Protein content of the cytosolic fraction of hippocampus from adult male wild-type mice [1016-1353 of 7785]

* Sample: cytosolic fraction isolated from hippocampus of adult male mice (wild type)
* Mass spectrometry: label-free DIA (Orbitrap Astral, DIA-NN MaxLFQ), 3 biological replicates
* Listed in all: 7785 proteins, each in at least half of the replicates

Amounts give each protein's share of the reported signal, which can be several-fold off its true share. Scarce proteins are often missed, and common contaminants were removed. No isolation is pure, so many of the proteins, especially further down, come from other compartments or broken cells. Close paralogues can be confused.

| gene name | protein id | description | abundance (ppm) |
| --- | --- | --- | --- |
| Myl6 | Q60605 | Myosin light polypeptide 6 | 110 |
| Dlg4 | Q62108 | Disks large homolog 4 | 110 |
| Iqsec1 | Q8R0S2 | IQ motif and SEC7 domain-containing protein 1 | 110 |
| Tspan7 | Q62283 | Tetraspanin-7 | 110 |
| Gnai2 | P08752 | Guanine nucleotide-binding protein G(i) subunit alpha-2 | 110 |
| Ccdc88a | Q5SNZ0 | Girdin | 110 |
| Appl1 | Q8K3H0 | DCC-interacting protein 13-alpha | 110 |
| Psmd9 | Q9CR00 | 26S proteasome non-ATPase regulatory subunit 9 | 110 |
| Bsg | P18572 | Basigin | 110 |
| Fbxo2 | Q80UW2 | F-box only protein 2 | 110 |
| Nampt | Q99KQ4 | Nicotinamide phosphoribosyltransferase | 110 |
| Ubtf | P25976 | Nucleolar transcription factor 1 | 110 |
| Rpl32 | P62911 | Large ribosomal subunit protein eL32 | 110 |
| Rps28 | P62858 | Small ribosomal subunit protein eS28 | 110 |
| Dync1i1 | O88485 | Cytoplasmic dynein 1 intermediate chain 1 | 110 |
| Uba2 | Q9Z1F9 | SUMO-activating enzyme subunit 2 | 110 |
| Btf3l4 | Q9CQH7 | Transcription factor BTF3 homolog 4 | 110 |
| Gsr | P47791 | Glutathione reductase, mitochondrial | 110 |
| Kcnab2 | P62482 | Voltage-gated potassium channel subunit beta-2 | 110 |
| Eprs1 | Q8CGC7 | Bifunctional glutamate/proline--tRNA ligase | 110 |
| Qrich1 | Q3UA37 | Transcriptional regulator QRICH1 | 110 |
| Aldh6a1 | Q9EQ20 | Methylmalonate-semialdehyde/malonate-semialdehyde dehydrogenase [acylating], mitochondrial | 110 |
| Srgap3 | Q812A2 | SLIT-ROBO Rho GTPase-activating protein 3 | 110 |
| Hspa9 | P38647 | Stress-70 protein, mitochondrial | 110 |
| Osbpl1a | Q91XL9 | Oxysterol-binding protein-related protein 1 | 110 |
| Gsk3a | Q2NL51 | Glycogen synthase kinase-3 alpha | 110 |
| Dnm3 | Q8BZ98 | Dynamin-3 | 110 |
| Gdap1l1 | Q8VE33 | Ganglioside-induced differentiation-associated protein 1-like 1 | 110 |
| Sgip1 | Q8VD37 | SH3-containing GRB2-like protein 3-interacting protein 1 | 110 |
| Usp9x | P70398 | Ubiquitin carboxyl-terminal hydrolase 9X | 110 |
| Uros | P51163 | Uroporphyrinogen-III synthase | 110 |
| Copa | Q8CIE6 | Coatomer subunit alpha | 110 |
| Pepd | Q11136 | Xaa-Pro dipeptidase | 110 |
| Slc6a11 | P31650 | Sodium- and chloride-dependent GABA transporter 3 | 100 |
| Fto | Q8BGW1 | Alpha-ketoglutarate-dependent dioxygenase FTO | 100 |
| Ccar2 | Q8VDP4 | Cell cycle and apoptosis regulator protein 2 | 100 |
| Tomm34 | Q9CYG7 | Mitochondrial import receptor subunit TOM34 | 100 |
| Ipo4 | Q8VI75 | Importin-4 | 100 |
| Prpsap1 | Q9D0M1 | Phosphoribosyl pyrophosphate synthase-associated protein 1 | 100 |
| Rab3b | Q9CZT8 | Ras-related protein Rab-3B | 100 |
| Fau | P62862 | Ubiquitin-like FUBI-ribosomal protein eS30 fusion protein | 100 |
| Cygb | Q9CX80 | Cytoglobin | 100 |
| Pdia6 | Q922R8 | Protein disulfide-isomerase A6 | 100 |
| Vta1 | Q9CR26 | Vacuolar protein sorting-associated protein VTA1 homolog | 100 |
| Fkbp5 | Q64378 | Peptidyl-prolyl cis-trans isomerase FKBP5 | 100 |
| Farsb | Q9WUA2 | Phenylalanine--tRNA ligase beta subunit | 100 |
| Sfpq | Q8VIJ6 | Splicing factor, proline- and glutamine-rich | 100 |
| Pak2 | Q8CIN4 | Serine/threonine-protein kinase PAK 2 | 100 |
| Dnajb6 | O54946 | DnaJ homolog subfamily B member 6 | 100 |
| Eif4e | P63073 | Eukaryotic translation initiation factor 4E | 100 |
| Nipsnap1 | O55125 | Protein NipSnap homolog 1 | 100 |
| Aldh1a1 | P24549 | Aldehyde dehydrogenase 1A1 | 100 |
| Ppp1r9b | Q6R891 | Neurabin-2 | 100 |
| Eif3i | Q9QZD9 | Eukaryotic translation initiation factor 3 subunit I | 100 |
| Madd | Q80U28 | MAP kinase-activating death domain protein | 100 |
| Cadps2 | Q8BYR5 | Calcium-dependent secretion activator 2 | 100 |
| Arhgap21 | Q6DFV3 | Rho GTPase-activating protein 21 | 100 |
| Pgam2 | O70250 | Phosphoglycerate mutase 2 | 100 |
| Hnrnpab | Q99020 | Heterogeneous nuclear ribonucleoprotein A/B | 100 |
| Khsrp | Q3U0V1 | Far upstream element-binding protein 2 | 100 |
| Rab8b | P61028 | Ras-related protein Rab-8B | 100 |
| Hacd3 | Q8K2C9 | Very-long-chain (3R)-3-hydroxyacyl-CoA dehydratase 3 | 100 |
| Ube2o | Q6ZPJ3 | (E3-independent) E2 ubiquitin-conjugating enzyme UBE2O | 100 |
| Scrn3 | Q3TMH2 | Secernin-3 | 100 |
| Tiprl | Q8BH58 | TIP41-like protein | 100 |
| Xpo7 | Q9EPK7 | Exportin-7 | 100 |
| Dpp6 | Q9Z218 | A-type potassium channel modulatory protein DPP6 | 100 |
| Matr3 | Q8K310 | Matrin-3 | 100 |
| Csnk1a1 | Q8BK63 | Casein kinase I isoform alpha | 100 |
| Rps29 | P62274 | Small ribosomal subunit protein uS14 | 100 |
| Snrpd3 | P62320 | Small nuclear ribonucleoprotein Sm D3 | 100 |
| Ppa2 | Q91VM9 | Inorganic pyrophosphatase 2, mitochondrial | 100 |
| Sec31a | Q3UPL0 | Protein transport protein Sec31A | 100 |
| Ube2i | P63280 | SUMO-conjugating enzyme UBC9 | 100 |
| Nt5c3a | Q9D020 | Cytosolic 5'-nucleotidase 3A | 99 |
| Hspa1b | P17879 | Heat shock 70 kDa protein 1B | 99 |
| Pnp | P23492 | Purine nucleoside phosphorylase | 99 |
| Nudcd3 | Q8R1N4 | NudC domain-containing protein 3 | 99 |
| Pkn1 | P70268 | Serine/threonine-protein kinase N1 | 99 |
| Agap2 | Q3UHD9 | Arf-GAP with GTPase, ANK repeat and PH domain-containing protein 2 | 99 |
| Ganab | Q8BHN3 | Neutral alpha-glucosidase AB | 99 |
| Psph | Q99LS3 | Phosphoserine phosphatase | 99 |
| Cds2 | Q99L43 | Phosphatidate cytidylyltransferase 2 | 99 |
| Pgrmc1 | O55022 | Membrane-associated progesterone receptor component 1 | 99 |
| Sec13 | Q9D1M0 | Protein SEC13 homolog | 99 |
| Aldh9a1 | Q9JLJ2 | 4-trimethylaminobutyraldehyde dehydrogenase | 99 |
| Armc6 | Q8BNU0 | Armadillo repeat-containing protein 6 | 98 |
| Eif2s1 | Q6ZWX6 | Eukaryotic translation initiation factor 2 subunit 1 | 98 |
| Prrt2 | E9PUL5 | Proline-rich transmembrane protein 2 | 98 |
| Smap1 | Q91VZ6 | Stromal membrane-associated protein 1 | 98 |
| Eif3l | Q8QZY1 | Eukaryotic translation initiation factor 3 subunit L | 98 |
| Isyna1 | Q9JHU9 | Inositol-3-phosphate synthase 1 | 98 |
| Eif3e | P60229 | Eukaryotic translation initiation factor 3 subunit E | 98 |
| Sh3bgrl2 | Q8BG73 | SH3 domain-binding glutamic acid-rich-like protein 2 | 98 |
| Homer1 | Q9Z2Y3 | Homer protein homolog 1 | 98 |
| Stxbp5l | Q5DQR4 | Syntaxin-binding protein 5-like | 98 |
| Ddx46 | Q569Z5 | Probable ATP-dependent RNA helicase DDX46 | 98 |
| Copb1 | Q9JIF7 | Coatomer subunit beta | 98 |
| Ndrg1 | Q62433 | Protein NDRG1 | 98 |
| Mark3 | Q03141 | MAP/microtubule affinity-regulating kinase 3 | 98 |
| Ppp1ca | P62137 | Serine/threonine-protein phosphatase PP1-alpha catalytic subunit | 98 |
| Git1 | Q68FF6 | ARF GTPase-activating protein GIT1 | 98 |
| Necab2 | Q91ZP9 | N-terminal EF-hand calcium-binding protein 2 | 98 |
| Grk2 | Q99MK8 | Beta-adrenergic receptor kinase 1 | 97 |
| Tsnax | Q9QZE7 | Translin-associated protein X | 97 |
| Camk2d | Q6PHZ2 | Calcium/calmodulin-dependent protein kinase type II subunit delta | 97 |
| Rpl39 | P62892 | Large ribosomal subunit protein eL39 | 97 |
| Vars1 | Q9Z1Q9 | Valine--tRNA ligase | 97 |
| Cul3 | Q9JLV5 | Cullin-3 | 97 |
| Gorasp2 | Q99JX3 | Golgi reassembly-stacking protein 2 | 97 |
| Gsn | P13020 | Gelsolin | 97 |
| Vat1l | Q80TB8 | Synaptic vesicle membrane protein VAT-1 homolog-like | 97 |
| Wnk2 | Q3UH66 | Serine/threonine-protein kinase WNK2 | 97 |
| Nono | Q99K48 | Non-POU domain-containing octamer-binding protein | 97 |
| Pcbd1 | P61458 | Pterin-4-alpha-carbinolamine dehydratase | 96 |
| Ncs1 | Q8BNY6 | Neuronal calcium sensor 1 | 96 |
| Fam234a | Q8C0Z1 | Protein FAM234A | 96 |
| Srcin1 | Q9QWI6 | SRC kinase signaling inhibitor 1 | 96 |
| Dnpep | Q9Z2W0 | Aspartyl aminopeptidase | 96 |
| Eif3h | Q91WK2 | Eukaryotic translation initiation factor 3 subunit H | 96 |
| Myl6b | Q8CI43 | Myosin light chain 6B | 96 |
| Fdps | Q920E5 | Farnesyl pyrophosphate synthase | 96 |
| Gak | Q99KY4 | Cyclin-G-associated kinase | 96 |
| Ftl1 | P29391 | Ferritin light chain 1 | 95 |
| Slc8a1 | P70414 | Sodium/calcium exchanger 1 | 95 |
| Eif4b | Q8BGD9 | Eukaryotic translation initiation factor 4B | 95 |
| Hars1 | Q61035 | Histidine--tRNA ligase, cytoplasmic | 95 |
| Pcna | P17918 | Proliferating cell nuclear antigen | 95 |
| Rapgef2 | Q8CHG7 | Rap guanine nucleotide exchange factor 2 | 95 |
| Gabarapl2 | P60521 | Gamma-aminobutyric acid receptor-associated protein-like 2 | 94 |
| Pdcd6 | P12815 | Programmed cell death protein 6 | 94 |
| Tom1 | O88746 | Target of Myb1 membrane trafficking protein | 94 |
| Ppm1h | Q3UYC0 | Protein phosphatase 1H | 94 |
| Map3k4 | O08648 | Mitogen-activated protein kinase kinase kinase 4 | 93 |
| Thrap3 | Q569Z6 | Thyroid hormone receptor-associated protein 3 | 93 |
| Htt | P42859 | Huntingtin | 93 |
| Acot2 | Q9QYR9 | Acyl-coenzyme A thioesterase 2, mitochondrial | 93 |
| Acot13 | Q9CQR4 | Acyl-coenzyme A thioesterase 13 | 93 |
| Gria1 | P23818 | Glutamate receptor 1 | 93 |
| Psme2 | P97372 | Proteasome activator complex subunit 2 | 93 |
| Nckipsd | Q9ESJ4 | NCK-interacting protein with SH3 domain | 93 |
| Tprg1l | Q9DBS2 | Tumor protein p63-regulated gene 1-like protein | 92 |
| Ptpn23 | Q6PB44 | Tyrosine-protein phosphatase non-receptor type 23 | 92 |
| Mpi | Q924M7 | Mannose-6-phosphate isomerase | 92 |
| Usp7 | Q6A4J8 | Ubiquitin carboxyl-terminal hydrolase 7 | 92 |
| Hnrnpll | Q921F4 | Heterogeneous nuclear ribonucleoprotein L-like | 92 |
| Nherf1 | P70441 | Na(+)/H(+) exchange regulatory cofactor NHE-RF1 | 92 |
| Acadl | P51174 | Long-chain specific acyl-CoA dehydrogenase, mitochondrial | 92 |
| Rab3gap2 | Q8BMG7 | Rab3 GTPase-activating protein non-catalytic subunit | 92 |
| Naxd | Q9CZ42 | ATP-dependent (S)-NAD(P)H-hydrate dehydratase | 91 |
| Adss1 | P28650 | Adenylosuccinate synthetase isozyme 1 | 91 |
| Hyou1 | Q9JKR6 | Hypoxia up-regulated protein 1 | 91 |
| Uba3 | Q8C878 | NEDD8-activating enzyme E1 catalytic subunit | 91 |
| Phpt1 | Q9DAK9 | 14 kDa phosphohistidine phosphatase | 91 |
| Echdc1 | Q9D9V3 | Ethylmalonyl-CoA decarboxylase | 91 |
| C1qb | P14106 | Complement C1q subcomponent subunit B | 91 |
| Smyd5 | Q3TYX3 | Protein-lysine N-trimethyltransferase SMYD5 | 90 |
| Arrb1 | Q8BWG8 | Beta-arrestin-1 | 90 |
| Specc1 | Q5SXY1 | Cytospin-B | 90 |
| Slc2a3 | P32037 | Solute carrier family 2, facilitated glucose transporter member 3 | 90 |
| Paics | Q9DCL9 | Bifunctional phosphoribosylaminoimidazole carboxylase/phosphoribosylaminoimidazole succinocarboxamide synthetase | 90 |
| Pzp | Q61838 | Pregnancy zone protein | 90 |
| Apex1 | P28352 | DNA repair nuclease/redox regulator APEX1 | 90 |
| Fn3krp | Q8K274 | Ketosamine-3-kinase | 90 |
| Rap2a | Q80ZJ1 | Ras-related protein Rap-2a | 90 |
| Tbc1d24 | Q3UUG6 | TBC1 domain family member 24 | 90 |
| Rab21 | P35282 | Ras-related protein Rab-21 | 90 |
| Elmo2 | Q8BHL5 | Engulfment and cell motility protein 2 | 90 |
| Csde1 | Q91W50 | Cold shock domain-containing protein E1 | 89 |
| Rab4b | Q91ZR1 | Ras-related protein Rab-4B | 89 |
| Rpl30 | P62889 | Large ribosomal subunit protein eL30 | 89 |
| Slc6a17 | Q8BJI1 | Sodium-dependent neutral amino acid transporter SLC6A17 | 89 |
| Arfgap1 | Q9EPJ9 | ADP-ribosylation factor GTPase-activating protein 1 | 89 |
| Usp15 | Q8R5H1 | Ubiquitin carboxyl-terminal hydrolase 15 | 89 |
| Prmt5 | Q8CIG8 | Protein arginine N-methyltransferase 5 | 89 |
| Pde4a | O89084 | 3',5'-cyclic-AMP phosphodiesterase 4A | 89 |
| Cul5 | Q9D5V5 | Cullin-5 | 88 |
| Etfa | Q99LC5 | Electron transfer flavoprotein subunit alpha, mitochondrial | 88 |
| Ppfia3 | P60469 | Liprin-alpha-3 | 88 |
| Elac2 | Q80Y81 | Zinc phosphodiesterase ELAC protein 2 | 88 |
| Aldh2 | P47738 | Aldehyde dehydrogenase, mitochondrial | 88 |
| Rptor | Q8K4Q0 | Regulatory-associated protein of mTOR | 88 |
| Ubqln4 | Q99NB8 | Ubiquilin-4 | 88 |
| Uba6 | Q8C7R4 | Ubiquitin-like modifier-activating enzyme 6 | 88 |
| Gpx4 | O70325 | Phospholipid hydroperoxide glutathione peroxidase GPX4 | 88 |
| Akt3 | Q9WUA6 | RAC-gamma serine/threonine-protein kinase | 88 |
| Blvra | Q9CY64 | Biliverdin reductase A | 88 |
| Ubxn1 | Q922Y1 | UBX domain-containing protein 1 | 88 |
| Impact | O55091 | Protein IMPACT | 88 |
| Glrx | Q9QUH0 | Glutaredoxin-1 | 88 |
| Hnrnpr | Hnrnpr |  | 88 |
| Rheb | Q921J2 | GTP-binding protein Rheb | 87 |
| Rap1gap | A2ALS5 | Rap1 GTPase-activating protein 1 | 87 |
| Carhsp1 | Q9CR86 | Calcium-regulated heat stable protein 1 | 87 |
| Sacm1l | Q9EP69 | Phosphatidylinositol-3-phosphatase SAC1 | 87 |
| Cad | B2RQC6 | Multifunctional protein CAD | 87 |
| Nceh1 | Q8BLF1 | Neutral cholesterol ester hydrolase 1 | 87 |
| Clint1 | Q99KN9 | Clathrin interactor 1 | 87 |
| Serpina3k | P07759 | Serine protease inhibitor A3K | 87 |
| Slc32a1 | O35633 | Vesicular inhibitory amino acid transporter | 86 |
| Niban2 | Q8R1F1 | Protein Niban 2 | 86 |
| Slc30a3 | P97441 | Probable proton-coupled zinc antiporter SLC30A3 | 86 |
| Eif3k | Q9DBZ5 | Eukaryotic translation initiation factor 3 subunit K | 86 |
| Selenbp1 | P17563 | Methanethiol oxidase | 86 |
| Ahcyl2 | Q68FL4 | Putative adenosylhomocysteinase 3 | 86 |
| Tbc1d15 | Q9CXF4 | TBC1 domain family member 15 | 86 |
| Drg2 | Q9QXB9 | Developmentally-regulated GTP-binding protein 2 | 86 |
| Ttr | P07309 | Transthyretin | 86 |
| Uba5 | Q8VE47 | Ubiquitin-like modifier-activating enzyme 5 | 86 |
| Eif5 | P59325 | Eukaryotic translation initiation factor 5 | 86 |
| Gria2 | P23819 | Glutamate receptor 2 | 86 |
| Trappc6b | Q9D289 | Trafficking protein particle complex subunit 6B | 86 |
| Kif1a | P33173 | Kinesin-like protein KIF1A | 86 |
| Asns | Q61024 | Asparagine synthetase [glutamine-hydrolyzing] | 85 |
| Adsl | P54822 | Adenylosuccinate lyase | 85 |
| Serbp1 | Q9CY58 | SERPINE1 mRNA-binding protein 1 | 85 |
| Rabggta | Q9JHK4 | Geranylgeranyl transferase type-2 subunit alpha | 85 |
| Wdr37 | Q8CBE3 | WD repeat-containing protein 37 | 85 |
| Cryl1 | Q99KP3 | Lambda-crystallin homolog | 85 |
| Acyp1 | P56376 | Acylphosphatase-1 | 85 |
| Atp2b3 | Atp2b3 |  | 85 |
| Pde7a | P70453 | High affinity 3',5'-cyclic-AMP phosphodiesterase 7A | 85 |
| Slc24a2 | Q8BUN9 | Sodium/potassium/calcium exchanger 2 | 85 |
| Ggct | Q9D7X8 | Gamma-glutamylcyclotransferase | 85 |
| Eif3g | Q9Z1D1 | Eukaryotic translation initiation factor 3 subunit G | 85 |
| Gart | Q64737 | Trifunctional purine biosynthetic protein adenosine-3 | 84 |
| Ryr2 | E9Q401 | Ryanodine receptor 2 | 84 |
| Sgta | Q8BJU0 | Small glutamine-rich tetratricopeptide repeat-containing protein alpha | 84 |
| Eif3c | Q8R1B4 | Eukaryotic translation initiation factor 3 subunit C | 84 |
| Mapk8 | Q91Y86 | Mitogen-activated protein kinase 8 | 84 |
| Klc1 | O88447 | Kinesin light chain 1 | 84 |
| Uvrag | Q8K245 | UV radiation resistance-associated protein | 84 |
| Gripap1 | Q8VD04 | GRIP1-associated protein 1 | 84 |
| Lrp1 | Q91ZX7 | Prolow-density lipoprotein receptor-related protein 1 | 84 |
| Etfb | Q9DCW4 | Electron transfer flavoprotein subunit beta | 84 |
| Dctn3 | Q9Z0Y1 | Dynactin subunit 3 | 84 |
| Srsf1 | Q6PDM2 | Serine/arginine-rich splicing factor 1 | 83 |
| Hnrnpa1 | P49312 | Heterogeneous nuclear ribonucleoprotein A1 | 83 |
| Cit | P49025 | Citron Rho-interacting kinase | 83 |
| Capn1 | O35350 | Calpain-1 catalytic subunit | 83 |
| Gnb2 | P62880 | Guanine nucleotide-binding protein G(I)/G(S)/G(T) subunit beta-2 | 83 |
| Oga | Q9EQQ9 | Protein O-GlcNAcase | 83 |
| Epn2 | Q8CHU3 | Epsin-2 | 82 |
| Ppp2r2c | Q8BG02 | Serine/threonine-protein phosphatase 2A 55 kDa regulatory subunit B gamma isoform | 82 |
| Pmm1 | O35621 | Phosphomannomutase 1 | 82 |
| Iqgap2 | Q3UQ44 | Ras GTPase-activating-like protein IQGAP2 | 82 |
| Wdr26 | Q8C6G8 | WD repeat-containing protein 26 | 82 |
| RTRAF | Q9CQE8 | RNA transcription, translation and transport factor protein | 82 |
| C3 | P01027 | Complement C3 | 82 |
| Srsf3 | P84104 | Serine/arginine-rich splicing factor 3 | 82 |
| Eef1e1 | Q9D1M4 | Eukaryotic translation elongation factor 1 epsilon-1 | 82 |
| Nisch | Q80TM9 | Nischarin | 82 |
| Gpc1 | Q9QZF2 | Glypican-1 | 82 |
| Tecpr1 | Q80VP0 | Tectonin beta-propeller repeat-containing protein 1 | 82 |
| Rit2 | P70425 | GTP-binding protein Rit2 | 82 |
| Rragb | Q6NTA4 | Ras-related GTP-binding protein B | 81 |
| Capns1 | O88456 | Calpain small subunit 1 | 81 |
| Oscp1 | Q8BHW2 | Protein OSCP1 | 81 |
| Vcl | Q64727 | Vinculin | 81 |
| Bles03 | Q8VD62 | UPF0696 protein C11orf68 homolog | 81 |
| Snx27 | Q3UHD6 | Sorting nexin-27 | 81 |
| Ubqln1 | Q8R317 | Ubiquilin-1 | 81 |
| Prkar1b | P12849 | cAMP-dependent protein kinase type I-beta regulatory subunit | 81 |
| Relch | Q148V7 | RAB11-binding protein RELCH | 81 |
| Vdac3 | Q60931 | Non-selective voltage-gated ion channel VDAC3 | 81 |
| Dclk2 | Q6PGN3 | Serine/threonine-protein kinase DCLK2 | 81 |
| Erh | P84089 | Enhancer of rudimentary homolog | 80 |
| Abhd14b | Q8VCR7 | Putative protein-lysine deacylase ABHD14B | 80 |
| Huwe1 | Q7TMY8 | E3 ubiquitin-protein ligase HUWE1 | 80 |
| Rgs7 | O54829 | Regulator of G-protein signaling 7 | 80 |
| Ipo9 | Q91YE6 | Importin-9 | 80 |
| Prepl | Q8C167 | Prolyl endopeptidase-like | 80 |
| Rhob | P62746 | Rho-related GTP-binding protein RhoB | 80 |
| Nipsnap2 | O55126 | Protein NipSnap homolog 2 | 80 |
| Atp6v1f | Q9D1K2 | V-type proton ATPase subunit F | 80 |
| Atp5pb | Q9CQQ7 | ATP synthase peripheral stalk subunit b, mitochondrial | 80 |
| Ly6h | Q9WUC3 | Lymphocyte antigen 6H | 80 |
| Hgs | Q99LI8 | Hepatocyte growth factor-regulated tyrosine kinase substrate | 80 |
| Guk1 | Q64520 | Guanylate kinase | 79 |
| Mybbp1a | Q7TPV4 | Myb-binding protein 1A | 79 |
| Gnb5 | P62881 | Guanine nucleotide-binding protein subunit beta-5 | 79 |
| Stx12 | Q9ER00 | Syntaxin-12 | 79 |
| Gnaz | O70443 | Guanine nucleotide-binding protein G(z) subunit alpha | 79 |
| Eif5b | Q05D44 | Eukaryotic translation initiation factor 5B | 79 |
| Erp29 | P57759 | Endoplasmic reticulum resident protein 29 | 79 |
| Mtmr7 | Q9Z2C9 | Phosphatidylinositol-3-phosphate phosphatase MTMR7 | 79 |
| Kif21a | Q9QXL2 | Kinesin-like protein KIF21A | 79 |
| Arl1 | P61211 | ADP-ribosylation factor-like protein 1 | 79 |
| Oxsr1 | Q6P9R2 | Serine/threonine-protein kinase OSR1 | 79 |
| Ube3a | O08759 | Ubiquitin-protein ligase E3A | 79 |
| Kifbp | Q6ZPU9 | KIF-binding protein | 79 |
| Nptx1 | Q62443 | Neuronal pentraxin-1 | 79 |
| Snrpe | P62305 | Small nuclear ribonucleoprotein E | 79 |
| Vcam1 | P29533 | Vascular cell adhesion protein 1 | 79 |
| Ptgr2 | Q8VDQ1 | Prostaglandin reductase 2 | 78 |
| Snrpb2 | Q9CQI7 | U2 small nuclear ribonucleoprotein B'' | 78 |
| Selenom | Q8VHC3 | Selenoprotein M | 78 |
| Cpd | O89001 | Carboxypeptidase D | 78 |
| Cul2 | Q9D4H8 | Cullin-2 | 78 |
| Pfas | Q5SUR0 | Phosphoribosylformylglycinamidine synthase | 78 |
| Mthfd1 | Q922D8 | C-1-tetrahydrofolate synthase, cytoplasmic | 78 |
| Dlg3 | P70175 | Disks large homolog 3 | 78 |
| Rnf141 | Q99MB7 | RING finger protein 141 | 78 |
| Idh2 | P54071 | Isocitrate dehydrogenase [NADP], mitochondrial | 78 |
| Rap2b | P61226 | Ras-related protein Rap-2b | 78 |
| Brsk2 | Q69Z98 | Serine/threonine-protein kinase BRSK2 | 77 |
| Arhgef2 | Q60875 | Rho guanine nucleotide exchange factor 2 | 77 |
| Vamp1 | Q62442 | Vesicle-associated membrane protein 1 | 77 |
| Cdc42bpb | Q7TT50 | Serine/threonine-protein kinase MRCK beta | 77 |
| Igsf8 | Q8R366 | Immunoglobulin superfamily member 8 | 77 |
| Ubxn2b | Q0KL01 | UBX domain-containing protein 2B | 77 |
| Armt1 | A6H630 | Damage-control phosphatase ARMT1 | 77 |
| Phactr1 | Q2M3X8 | Phosphatase and actin regulator 1 | 77 |
| Atp5mg | Q9CPQ8 | ATP synthase F(0) complex subunit g, mitochondrial | 77 |
| Prune1 | Q8BIW1 | Exopolyphosphatase PRUNE1 | 77 |
| Nova1 | Q9JKN6 | RNA-binding protein Nova-1 | 77 |
| Nebl | Nebl |  | 76 |
| Fkbp3 | Q62446 | Peptidyl-prolyl cis-trans isomerase FKBP3 | 76 |
| Sar1a | P36536 | Small COPII coat GTPase SAR1A | 76 |
| Kif2a | P28740 | Kinesin-like protein KIF2A | 76 |
| Map7d1 | A2AJI0 | MAP7 domain-containing protein 1 | 76 |
| Vps51 | Q3UVL4 | Vacuolar protein sorting-associated protein 51 homolog | 76 |
| Tars3 | Q8BLY2 | Threonine--tRNA ligase 2, cytoplasmic | 76 |
| Mtor | Q9JLN9 | Serine/threonine-protein kinase mTOR | 76 |
| Comt | O88587 | Catechol O-methyltransferase | 76 |
| Cyb5b | Q9CQX2 | Cytochrome b5 type B | 76 |
| Palm | Q9Z0P4 | Paralemmin-1 | 76 |
| Ufc1 | Q9CR09 | Ubiquitin-fold modifier-conjugating enzyme 1 | 76 |
| Tnpo3 | Q6P2B1 | Transportin-3 | 76 |
| Usp47 | Q8BY87 | Ubiquitin carboxyl-terminal hydrolase 47 | 76 |
| Hnrnpul2 | Q00PI9 | Heterogeneous nuclear ribonucleoprotein U-like protein 2 | 76 |
| Aplp1 | Q03157 | Amyloid beta precursor like protein 1 | 75 |
| Ddx6 | P54823 | Probable ATP-dependent RNA helicase DDX6 | 75 |
| Capn2 | O08529 | Calpain-2 catalytic subunit | 75 |
| Icam5 | Q60625 | Intercellular adhesion molecule 5 | 75 |
| P2ry12 | Q9CPV9 | P2Y purinoceptor 12 | 75 |
| Atp4a | Q64436 | Potassium-transporting ATPase alpha chain 1 | 75 |
| Rpl36a | P83882 | Large ribosomal subunit protein eL42 | 74 |